Pabpc1l – Polyadenylate-binding protein 1-like in Mus musculus

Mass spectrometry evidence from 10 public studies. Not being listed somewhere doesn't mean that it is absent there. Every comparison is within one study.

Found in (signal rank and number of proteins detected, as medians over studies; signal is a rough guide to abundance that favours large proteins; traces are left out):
• full-grown oocytes [rank 110 of 4200 (1 study)]
• oocytes [rank 93 of 1500 (5 studies, 60 to 1200)]
• MII oocytes [rank 160 of 1800 (2 studies, 130 to 190)]
• mini-oocytes [rank 810 of 6000 (1 study)]
• oocytes and preimplantation embryos [rank 680 of 2600 (1 study)]
• forearm bone [rank 4100 of 6400 (1 study)]

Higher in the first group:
• postnatal day 10 vs day 5 — oocytes isolated from mouse ovaries — 2.1x (n=6)
• postnatal day 15 vs day 10 — oocytes isolated from mouse ovaries — 2.3x (n=6)

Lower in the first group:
• 4F mini-oocytes (day 21) vs in vivo fully grown oocytes — oocyte-like cells (mini-oocytes) induced in culture from mouse embryonic stem cells vs fully grown oocytes collected from ovaries of mice — 11x (n=3)
• 8F mini-oocytes (day 21) vs in vivo fully grown oocytes — oocyte-like cells (mini-oocytes) induced in culture from mouse embryonic stem cells vs fully grown oocytes collected from ovaries of mice — 9.7x (n=3)